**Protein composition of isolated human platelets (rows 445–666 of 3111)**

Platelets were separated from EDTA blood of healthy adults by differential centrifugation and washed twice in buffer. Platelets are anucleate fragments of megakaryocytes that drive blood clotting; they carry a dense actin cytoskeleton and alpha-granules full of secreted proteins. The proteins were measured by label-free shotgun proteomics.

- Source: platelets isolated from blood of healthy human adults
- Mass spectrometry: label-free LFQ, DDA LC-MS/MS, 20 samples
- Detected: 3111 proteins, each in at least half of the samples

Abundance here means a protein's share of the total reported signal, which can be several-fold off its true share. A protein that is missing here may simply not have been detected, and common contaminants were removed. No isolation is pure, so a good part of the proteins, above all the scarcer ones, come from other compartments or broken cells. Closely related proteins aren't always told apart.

| rank | symbol | description | amount (%) | known location |
| --- | --- | --- | --- | --- |
| 445 | CORO1B | Coronin-1B | 0.018 | cytoplasm and cytoskeleton |
| 446 | GNG5 | Guanine nucleotide-binding protein G(I)/G(S)/G(O) subunit gamma-5 | 0.018 | cell membrane |
| 447 | DBI | Acyl-CoA-binding protein | 0.018 | endoplasmic reticulum and Golgi |
| 448 | RAB32 | Ras-related protein Rab-32 | 0.018 | mitochondrion and cytoplasmic vesicle |
| 449 | ATP6V1A | V-type proton ATPase catalytic subunit A | 0.018 | cytoplasm and cytosol |
| 450 | ATP8A1 | Phospholipid-transporting ATPase IA | 0.018 | cytoplasmic vesicle and secretory vesicle |
| 451 | SLK | STE20-like serine/threonine-protein kinase | 0.017 | cytoplasm |
| 452 | ATIC | Bifunctional purine biosynthesis protein ATIC | 0.017 | cytoplasm and cytosol |
| 453 | ETFA | Electron transfer flavoprotein subunit alpha, mitochondrial | 0.017 | mitochondrion |
| 454 | HSPA4 | Heat shock 70 kDa protein 4 | 0.017 | cytoplasm |
| 455 | IRAG1 | Inositol 1,4,5-triphosphate receptor associated 1 | 0.017 | cytoplasm and perinuclear region |
| 456 | ACADVL | Very long-chain specific acyl-CoA dehydrogenase, mitochondrial | 0.017 | mitochondrion |
| 457 | SYK | Tyrosine-protein kinase SYK | 0.017 | cell membrane and cytoplasm |
| 458 | RDH11 | Retinol dehydrogenase 11 | 0.017 | endoplasmic reticulum |
| 459 | PSMA5 | Proteasome subunit alpha type-5 | 0.017 | cytoplasm and nucleus |
| 460 | EEF1B2 | Elongation factor 1-beta | 0.017 |  |
| 461 | ROCK1 | Rho-associated protein kinase 1 | 0.017 | cytoplasm and cytoskeleton |
| 462 | VAMP8 | Vesicle-associated membrane protein 8 | 0.017 | lysosome and early endosome membrane |
| 463 | SLC4A1 | Band 3 anion transport protein | 0.017 | cell membrane and basolateral cell membrane |
| 464 | DARS1 | Aspartate--tRNA ligase, cytoplasmic | 0.017 | cytoplasm and cytosol |
| 465 | AARS1 | Alanine--tRNA ligase, cytoplasmic | 0.017 | cytoplasm and nucleus |
| 466 | NCKAP1 | Nck-associated protein 1 | 0.016 | cell membrane and cell projection |
| 467 | MOB4 | MOB-like protein phocein | 0.016 | cytoplasm and perinuclear region |
| 468 | PGM2 | Phosphopentomutase | 0.016 | cytoplasm and cytosol |
| 469 | PRKAR2B | cAMP-dependent protein kinase type II-beta regulatory subunit | 0.016 | cytoplasm and cell membrane |
| 470 | GSTK1 | Glutathione S-transferase kappa 1 | 0.016 | peroxisome |
| 471 | ERAP1 | Endoplasmic reticulum aminopeptidase 1 | 0.016 | endoplasmic reticulum |
| 472 | RAP1GAP2 | Rap1 GTPase-activating protein 2 | 0.016 | cytoplasm and perinuclear region |
| 473 | ARCN1 | Coatomer subunit delta | 0.016 | cytoplasm and Golgi |
| 474 | LAP3 | Cytosol aminopeptidase | 0.016 | cytoplasm |
| 475 | ANO6 | Anoctamin-6 | 0.016 | cell membrane |
| 476 | PFKL | ATP-dependent 6-phosphofructokinase, liver type | 0.016 | cytoplasm |
| 477 | STX7 | Syntaxin-7 | 0.016 | early endosome membrane |
| 478 | ABI1 | Abl interactor 1 | 0.016 | cytoplasm and nucleus |
| 479 | UBE2V1 | Ubiquitin-conjugating enzyme E2 variant 1 | 0.016 | nucleus |
| 480 | ARRB1 | Beta-arrestin-1 | 0.016 | cytoplasm and nucleus |
| 481 | UROD | Uroporphyrinogen decarboxylase | 0.016 | cytoplasm and cytosol |
| 482 | GNA13 | Guanine nucleotide-binding protein subunit alpha-13 | 0.016 | cell membrane and melanosome |
| 483 | CSK | Tyrosine-protein kinase CSK | 0.016 | cytoplasm and cell membrane |
| 484 | CD47 | Leukocyte surface antigen CD47 | 0.015 | cell membrane |
| 485 | ATP5PD | ATP synthase peripheral stalk subunit d, mitochondrial | 0.015 | mitochondrion |
| 486 | UTRN | Utrophin | 0.015 | postsynaptic cell membrane and cytoplasm |
| 487 | RAB5C | Ras-related protein Rab-5C | 0.015 | cell membrane and early endosome membrane |
| 488 | RGS10 | Regulator of G-protein signaling 10 | 0.015 | cytoplasm and cytosol |
| 489 | HECTD4 | Probable E3 ubiquitin-protein ligase HECTD4 | 0.015 | membrane |
| 490 | ATP1A1 | Sodium/potassium-transporting ATPase subunit alpha-1 | 0.015 | cell membrane and basolateral cell membrane |
| 491 | HPRT1 | Hypoxanthine-guanine phosphoribosyltransferase | 0.015 | cytoplasm |
| 492 | IMMT | MICOS complex subunit MIC60 | 0.015 | mitochondrion |
| 493 | DLD | Dihydrolipoyl dehydrogenase, mitochondrial | 0.015 | mitochondrion and nucleus |
| 494 | ADH5 | Alcohol dehydrogenase class-3 | 0.015 | cytoplasm |
| 495 | TOR4A | Torsin-4A | 0.015 | membrane |
| 496 | UQCRC2 | Cytochrome b-c1 complex subunit 2, mitochondrial | 0.015 | mitochondrion |
| 497 | RAP2B | Ras-related protein Rap-2b | 0.015 | recycling endosome membrane |
| 498 | STRAP | Serine-threonine kinase receptor-associated protein | 0.015 | cytoplasm and nucleus |
| 499 | BID | BH3-interacting domain death agonist | 0.014 | cytoplasm and mitochondrion |
| 500 | TOM1L2 | TOM1-like protein 2 | 0.014 |  |
| 501 | PFKM | ATP-dependent 6-phosphofructokinase, muscle type | 0.014 | cytoplasm |
| 502 | APOB | Apolipoprotein B-100 | 0.014 | cytoplasm and secreted |
| 503 | LRRC59 | Leucine-rich repeat-containing protein 59 | 0.014 | microsome membrane and endoplasmic reticulum |
| 504 | ERP29 | Endoplasmic reticulum resident protein 29 | 0.014 | endoplasmic reticulum and melanosome |
| 505 | RAP1GDS1 | Rap1 GTPase-GDP dissociation stimulator 1 | 0.014 | cytoplasm and cytosol |
| 506 | ATP5PB | ATP synthase peripheral stalk subunit b, mitochondrial | 0.014 | mitochondrion |
| 507 | RTN1 | Reticulon-1 | 0.014 | endoplasmic reticulum and Golgi |
| 508 | DYNC1H1 | Cytoplasmic dynein 1 heavy chain 1 | 0.014 | cytoplasm and cytoskeleton |
| 509 | ABHD14B | Putative protein-lysine deacylase ABHD14B | 0.014 | cytoplasm and nucleus |
| 510 | TXNL1 | Thioredoxin-like protein 1 | 0.014 | cytoplasm and nucleus |
| 511 | HNRNPK | Heterogeneous nuclear ribonucleoprotein K | 0.014 | cytoplasm and nucleus |
| 512 | TRNT1 | CCA tRNA nucleotidyltransferase 1, mitochondrial | 0.014 | mitochondrion and cytoplasm |
| 513 | GATD3 | Glutamine amidotransferase-like class 1 domain-containing protein 3, mitochondrial | 0.014 | mitochondrion |
| 514 | APRT | Adenine phosphoribosyltransferase | 0.014 | cytoplasm |
| 515 | MTHFD1 | C-1-tetrahydrofolate synthase, cytoplasmic | 0.014 | cytoplasm |
| 516 | IPO5 | Importin-5 | 0.014 | cytoplasm and nucleus |
| 517 | LMAN1 | Protein ERGIC-53 | 0.014 | endoplasmic reticulum and Golgi |
| 518 | PHB2 | Prohibitin-2 | 0.014 | mitochondrion and cytoplasm |
| 519 | ABHD11 | sn-1-specific diacylglycerol lipase ABHD11 | 0.014 | mitochondrion |
| 520 | PTPA | Serine/threonine-protein phosphatase 2A activator | 0.014 | cytoplasm and nucleus |
| 521 | BLMH | Bleomycin hydrolase | 0.013 | cytoplasm and cytoplasmic granule |
| 522 | TNIK | TRAF2 and NCK-interacting protein kinase | 0.013 | nucleus and cytoplasm |
| 523 | ANK1 | Ankyrin-1 | 0.013 | cytoplasm and cytoskeleton |
| 524 | COX5A | Cytochrome c oxidase subunit 5A, mitochondrial | 0.013 | mitochondrion |
| 525 | PSMA1 | Proteasome subunit alpha type-1 | 0.013 | cytoplasm and nucleus |
| 526 | RAC1 | Ras-related C3 botulinum toxin substrate 1 | 0.013 | cell membrane and melanosome |
| 527 | ECH1 | Delta(3,5)-Delta(2,4)-dienoyl-CoA isomerase, mitochondrial | 0.013 | mitochondrion and peroxisome |
| 528 | RAN | GTP-binding nuclear protein Ran | 0.013 | nucleus and cytoplasm |
| 529 | MT-CO2 | Cytochrome c oxidase subunit 2 | 0.013 | mitochondrion |
| 530 | SSR4 | Translocon-associated protein subunit delta | 0.013 | endoplasmic reticulum |
| 531 | CD151 | CD151 antigen | 0.013 | cell membrane |
| 532 | IGLC3/IGLC2/IGLC6 | Immunoglobulin lambda constant 3 | 0.013 | secreted and cell membrane |
| 533 | PPP1R14A | Protein phosphatase 1 regulatory subunit 14A | 0.013 | cytoplasm |
| 534 | MIF | Macrophage migration inhibitory factor | 0.013 | secreted and cytoplasm |
| 535 | ERBIN | Erbin | 0.013 | cell junction and hemidesmosome |
| 536 | HINT1 | Adenosine 5'-monophosphoramidase HINT1 | 0.013 | cytoplasm and nucleus |
| 537 | CRLF3 | Cytokine receptor-like factor 3 | 0.013 | cytoplasm |
| 538 | SLMAP | Sarcolemmal membrane-associated protein | 0.013 | cell membrane and sarcolemma |
| 539 | PSMA6 | Proteasome subunit alpha type-6 | 0.013 | cytoplasm and nucleus |
| 540 | ASAP2 | Arf-GAP with SH3 domain, ANK repeat and PH domain-containing protein 2 | 0.013 | cytoplasm and Golgi |
| 541 | DECR1 | 2,4-dienoyl-CoA reductase [(3E)-enoyl-CoA-producing], mitochondrial | 0.013 | mitochondrion |
| 542 | KIAA0513 | Uncharacterized protein KIAA0513 | 0.013 | cytoplasm |
| 543 | MYO18A | Unconventional myosin-XVIIIa | 0.013 | Golgi and cytoplasm |
| 544 | SEC22B | Vesicle-trafficking protein SEC22b | 0.013 | endoplasmic reticulum and Golgi |
| 545 | CBR1 | Carbonyl reductase [NADPH] 1 | 0.013 | cytoplasm |
| 546 | IGHM | Immunoglobulin heavy constant mu | 0.013 | secreted and cell membrane |
| 547 | C3 | Complement C3 | 0.013 | secreted and cell surface |
| 548 | USP14 | Ubiquitin carboxyl-terminal hydrolase 14 | 0.013 | cytoplasm and cell membrane |
| 549 | SLC9A9 | Sodium/hydrogen exchanger 9 | 0.013 | late endosome membrane and early endosome membrane |
| 550 | CTSA | Lysosomal protective protein | 0.012 | lysosome |
| 551 | VPS52 | Vacuolar protein sorting-associated protein 52 homolog | 0.012 | Golgi and endosome membrane |
| 552 | TBCA | Tubulin-specific chaperone A | 0.012 | cytoplasm and cytoskeleton |
| 553 | FLOT2 | Flotillin-2 | 0.012 | cell membrane and membrane |
| 554 | FH | Fumarate hydratase, mitochondrial | 0.012 | mitochondrion and cytoplasm |
| 555 | STAT5B | Signal transducer and activator of transcription 5B | 0.012 | cytoplasm and nucleus |
| 556 | TMED2 | Transmembrane emp24 domain-containing protein 2 | 0.012 | cytoplasmic vesicle membrane and cytoplasmic vesicle |
| 557 | XPNPEP1 | Xaa-Pro aminopeptidase 1 | 0.012 | cytoplasm and cytosol |
| 558 | DOK3 | Docking protein 3 | 0.012 | cytoplasm and cell membrane |
| 559 | SRI | Sorcin | 0.012 | cytoplasm and sarcoplasmic reticulum membrane |
| 560 | EPS15L1 | Epidermal growth factor receptor substrate 15-like 1 | 0.012 | cell membrane and nucleus |
| 561 | EPB41 | Protein 4.1 | 0.012 | cytoplasm and cytoskeleton |
| 562 | CAD | Multifunctional protein CAD | 0.012 | cytoplasm and nucleus |
| 563 | GMFG | Glia maturation factor gamma | 0.012 |  |
| 564 | HADHB | Trifunctional enzyme subunit beta, mitochondrial | 0.012 | mitochondrion and endoplasmic reticulum |
| 565 | CPT1A | Carnitine O-palmitoyltransferase 1, liver isoform | 0.012 | mitochondrion |
| 566 | CMIP | C-Maf-inducing protein | 0.012 | nucleus and cytoplasm |
| 567 | COPB2 | Coatomer subunit beta' | 0.012 | cytoplasm and cytosol |
| 568 | STAT3 | Signal transducer and activator of transcription 3 | 0.012 | cytoplasm and nucleus |
| 569 | UQCRC1 | Cytochrome b-c1 complex subunit 1, mitochondrial | 0.012 | mitochondrion |
| 570 | FDPS | Farnesyl pyrophosphate synthase | 0.012 | cytoplasm |
| 571 | RGCC | Regulator of cell cycle RGCC | 0.012 | cytoplasm and nucleus |
| 572 | NSFL1C | NSFL1 cofactor p47 | 0.012 | nucleus and Golgi |
| 573 | ASAP1 | Arf-GAP with SH3 domain, ANK repeat and PH domain-containing protein 1 | 0.012 | cytoplasm and membrane |
| 574 | MAVS | Mitochondrial antiviral-signaling protein | 0.012 | mitochondrion and peroxisome |
| 575 | COPG1 | Coatomer subunit gamma-1 | 0.012 | cytoplasm and Golgi |
| 576 | DDOST | Dolichyl-diphosphooligosaccharide--protein glycosyltransferase 48 kDa subunit | 0.012 | endoplasmic reticulum |
| 577 | ENO2 | Gamma-enolase | 0.012 | cytoplasm and cell membrane |
| 578 | CAB39 | Calcium-binding protein 39 | 0.012 | cytoplasm |
| 579 | ATL3 | Atlastin-3 | 0.012 | endoplasmic reticulum |
| 580 | PRKG1 | cGMP-dependent protein kinase 1 | 0.012 | cytoplasm |
| 581 | TMED10 | Transmembrane emp24 domain-containing protein 10 | 0.012 | endoplasmic reticulum and Golgi |
| 582 | PA2G4 | Proliferation-associated protein 2G4 | 0.012 | cytoplasm and nucleus |
| 583 | SNX3 | Sorting nexin-3 | 0.012 | early endosome and cytoplasmic vesicle |
| 584 | LAMP1 | Lysosome-associated membrane glycoprotein 1 | 0.012 | lysosome and endosome membrane |
| 585 | NDUFA4 | Cytochrome c oxidase subunit NDUFA4 | 0.011 | mitochondrion |
| 586 | GSPT1/GSPT2 | Eukaryotic peptide chain release factor GTP-binding subunit ERF3A | 0.011 |  |
| 587 | INPP4B | Inositol polyphosphate 4-phosphatase type II | 0.011 |  |
| 588 | PTK2 | Focal adhesion kinase 1 | 0.011 | cell junction and focal adhesion |
| 589 | CASP3 | Caspase-3 | 0.011 | cytoplasm |
| 590 | SH3PXD2B | SH3 and PX domain-containing protein 2B | 0.011 | cytoplasm and cell projection |
| 591 | PRDX2 | Peroxiredoxin-2 | 0.011 | cytoplasm |
| 592 | USP5 | Ubiquitin carboxyl-terminal hydrolase 5 | 0.011 | cytoplasm and stress granule |
| 593 | CYB5R1 | NADH-cytochrome b5 reductase 1 | 0.011 | membrane |
| 594 | LMAN2 | Vesicular integral-membrane protein VIP36 | 0.011 | endoplasmic reticulum and Golgi |
| 595 | MAPK14 | Mitogen-activated protein kinase 14 | 0.011 | cytoplasm and nucleus |
| 596 | TMX1 | Thioredoxin-related transmembrane protein 1 | 0.011 | endoplasmic reticulum and mitochondrion |
| 597 | GARS1 | Glycine--tRNA ligase | 0.011 | cytoplasm and cell projection |
| 598 | GLO1 | Lactoylglutathione lyase | 0.011 |  |
| 599 | IPO7 | Importin-7 | 0.011 | cytoplasm and nucleus |
| 600 | JAM3 | Junctional adhesion molecule C | 0.011 | cell membrane and cell junction |
| 601 | TBCE | Tubulin-specific chaperone E | 0.011 | cytoplasm and cytoskeleton |
| 602 | AP1M1 | AP-1 complex subunit mu-1 | 0.011 | Golgi and cytoplasmic vesicle |
| 603 | NHLRC2 | NHL repeat-containing protein 2 | 0.011 | cytoplasm and cytosol |
| 604 | TBCB | Tubulin-folding cofactor B | 0.011 | cytoplasm and cytoskeleton |
| 605 | SLC25A5 | ADP/ATP translocase 2 | 0.011 | mitochondrion and membrane |
| 606 | SNTB1 | Beta-1-syntrophin | 0.011 | cell membrane and sarcolemma |
| 607 | PTGES3 | Prostaglandin E synthase 3 | 0.011 | cytoplasm |
| 608 | PTTG1IP | Pituitary tumor-transforming gene 1 protein-interacting protein | 0.011 | membrane and cytoplasm |
| 609 | ICAM2 | Intercellular adhesion molecule 2 | 0.011 | membrane and cell projection |
| 610 | PPP3CA | Protein phosphatase 3 catalytic subunit alpha | 0.011 | cytoplasm and cell membrane |
| 611 | PAFAH1B2 | Platelet-activating factor acetylhydrolase IB subunit alpha2 | 0.011 | cytoplasm |
| 612 | UNC45A | Protein unc-45 homolog A | 0.011 | cytoplasm and perinuclear region |
| 613 | TNPO1 | Transportin-1 | 0.011 | cytoplasm and nucleus |
| 614 | TUBA1C | Tubulin alpha-1C chain | 0.01 | cytoplasm and cytoskeleton |
| 615 | VPS35 | Vacuolar protein sorting-associated protein 35 | 0.01 | cytoplasm and membrane |
| 616 | PRUNE1 | Exopolyphosphatase PRUNE1 | 0.01 | cytoplasm and nucleus |
| 617 | CYB5B | Cytochrome b5 type B | 0.01 | mitochondrion |
| 618 | NEMF | Ribosome quality control complex subunit NEMF | 0.01 | cytoplasm and cytosol |
| 619 | GMPR | GMP reductase 1 | 0.01 |  |
| 620 | HPCAL1 | Hippocalcin-like protein 1 | 0.01 | membrane |
| 621 | PAFAH1B1 | Platelet-activating factor acetylhydrolase IB subunit beta | 0.01 | cytoplasm and cytoskeleton |
| 622 | ANXA3 | Annexin A3 | 0.01 |  |
| 623 | TXNDC5 | Thioredoxin domain-containing protein 5 | 0.01 | endoplasmic reticulum |
| 624 | OTUB1 | Ubiquitin thioesterase OTUB1 | 0.01 | cytoplasm |
| 625 | EPS15 | Epidermal growth factor receptor substrate 15 | 0.01 | cytoplasm and cell membrane |
| 626 | LYPLA1 | Acyl-protein thioesterase 1 | 0.01 | cytoplasm and cell membrane |
| 627 | GATC | Glutamyl-tRNA(Gln) amidotransferase subunit C, mitochondrial | 0.01 | mitochondrion |
| 628 | PKHD1L1 | Fibrocystin-L | 0.01 | membrane and cell projection |
| 629 | UBR4 | E3 ubiquitin-protein ligase UBR4 | 0.01 | cytoplasm and cytoskeleton |
| 630 | NCK2 | Cytoplasmic protein NCK2 | 0.01 | cytoplasm and endoplasmic reticulum |
| 631 | REEP5 | Receptor expression-enhancing protein 5 | 0.01 | endoplasmic reticulum and sarcoplasmic reticulum membrane |
| 632 | CDC37 | Hsp90 co-chaperone Cdc37 | 0.0099 | cytoplasm |
| 633 | SDHA | Succinate dehydrogenase [ubiquinone] flavoprotein subunit, mitochondrial | 0.0098 | mitochondrion |
| 634 | VAPB | Vesicle-associated membrane protein-associated protein B/C | 0.0097 | endoplasmic reticulum |
| 635 | COX5B | Cytochrome c oxidase subunit 5B, mitochondrial | 0.0097 | mitochondrion |
| 636 | AIFM1 | Apoptosis-inducing factor 1, mitochondrial | 0.0097 | mitochondrion and cytoplasm |
| 637 | C2orf88 | Small membrane A-kinase anchor protein | 0.0097 | cell membrane |
| 638 | ARAP1 | Arf-GAP with Rho-GAP domain, ANK repeat and PH domain-containing protein 1 | 0.0097 | cytoplasm and Golgi |
| 639 | TARS1 | Threonine--tRNA ligase 1, cytoplasmic | 0.0096 | cytoplasm |
| 640 | PSMA2 | Proteasome subunit alpha type-2 | 0.0095 | cytoplasm and nucleus |
| 641 | FN3K | Fructosamine-3-kinase | 0.0095 |  |
| 642 | PSMD2 | 26S proteasome non-ATPase regulatory subunit 2 | 0.0095 |  |
| 643 | PPIAL4A/PPIAL4D/PPIAL4E | Peptidyl-prolyl cis-trans isomerase A-like 4A | 0.0095 | cytoplasm |
| 644 | CDS2 | Phosphatidate cytidylyltransferase 2 | 0.0095 | endoplasmic reticulum |
| 645 | PDE3A | cGMP-inhibited 3',5'-cyclic phosphodiesterase 3A | 0.0095 | membrane and cytoplasm |
| 646 | PGRMC2 | Membrane-associated progesterone receptor component 2 | 0.0094 | membrane and nucleus |
| 647 | PSMA7 | Proteasome subunit alpha type-7 | 0.0094 | cytoplasm and nucleus |
| 648 | TIMP1 | Metalloproteinase inhibitor 1 | 0.0094 | secreted |
| 649 | GNB4 | Guanine nucleotide-binding protein subunit beta-4 | 0.0093 |  |
| 650 | BLVRA | Biliverdin reductase A | 0.0093 | cytoplasm and cytosol |
| 651 | CDC42BPB | Serine/threonine-protein kinase MRCK beta | 0.0092 | cytoplasm and cell membrane |
| 652 | EIF4G1 | Eukaryotic translation initiation factor 4 gamma 1 | 0.0092 | cytoplasm and nucleus |
| 653 | STRN | Striatin | 0.0092 | cytoplasm and membrane |
| 654 | PREP | Prolyl endopeptidase | 0.0092 | cytoplasm |
| 655 | XPO1 | Exportin-1 | 0.0092 | cytoplasm and nucleus |
| 656 | HUWE1 | E3 ubiquitin-protein ligase HUWE1 | 0.0092 | cytoplasm and nucleus |
| 657 | PGLS | 6-phosphogluconolactonase | 0.0092 | cytoplasm |
| 658 | SSH1 | Protein phosphatase Slingshot homolog 1 | 0.0091 | cytoplasm and cytoskeleton |
| 659 | MOB1B/MOB1A | MOB kinase activator 1B | 0.0091 | cytoplasm and nucleus |
| 660 | WASF2 | Actin-binding protein WASF2 | 0.0091 | cytoplasm and cytoskeleton |
| 661 | TMED9 | Transmembrane emp24 domain-containing protein 9 | 0.0091 | endoplasmic reticulum and Golgi |
| 662 | C1QBP | Complement component 1 Q subcomponent-binding protein, mitochondrial | 0.0091 | mitochondrion and nucleus |
| 663 | NONO | Non-POU domain-containing octamer-binding protein | 0.0091 | nucleus and nucleolus |
| 664 | ESYT2 | Extended synaptotagmin-2 | 0.009 | cell membrane and endoplasmic reticulum |
| 665 | CASQ1 | Calsequestrin-1 | 0.009 | endoplasmic reticulum and sarcoplasmic reticulum |
| 666 | ATP5F1C | ATP synthase F(1) complex subunit gamma, mitochondrial | 0.0089 | mitochondrion |